**Caenorhabditis elegans K02D10.1 Putative NipSnap protein K02D10.1 [P34492]**

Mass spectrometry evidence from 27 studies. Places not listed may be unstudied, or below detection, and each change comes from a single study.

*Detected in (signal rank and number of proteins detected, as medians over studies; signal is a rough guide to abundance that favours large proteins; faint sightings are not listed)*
- whole worm — #310 of 1400 (1 study)
- dauer larva — #560 of 3100 (1 study)
- young adult — #850 of 5200 (2 studies, 790 to 920)
- larva — #950 of 3300 (1 study)
- whole animal — #1200 of 4700 (4 studies, 740 to 1400)
- whole body — #1200 of 5100 (8 studies, middle half 1100 to 1500)
- whole organism — #1200 of 4100 (6 studies, 870 to 1800)
- L4 larva — #1700 of 6000 (1 study)
- gravid adult — #1500 of 3400 (1 study)
- adult worm — #1400 of 2100 (1 study)
- intestine — #1500 of 2100 (1 study)
- gonad — #1900 of 2700 (1 study)

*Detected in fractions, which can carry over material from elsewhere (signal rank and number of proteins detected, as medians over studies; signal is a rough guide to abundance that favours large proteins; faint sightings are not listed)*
- whole-animal lysate, soluble fraction — #400 of 4000 (1 study)
- whole animal, insoluble fraction — #1000 of 3900 (1 study)

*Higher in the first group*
- added Sip1 vs no added chaperone [insoluble fraction of lysate from non-synchronized hsp-17 deletion Caenorhabditis elegans heated at 37 °C]: 4.8x (n=4)
- daf-2(e1370) vs wild type, both at day 15 of adulthood [whole adult C. elegans worms]: 2.4x (n=4)

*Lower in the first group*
- L3 larvae (exiting dauer) vs dauer larvae [whole daf-2(e1370) mutant Caenorhabditis elegans larvae]: 2.3x (n=3)
- day 6 vs day 0, wild type [insoluble protein aggregates from Caenorhabditis elegans]: 1.7x (n=3)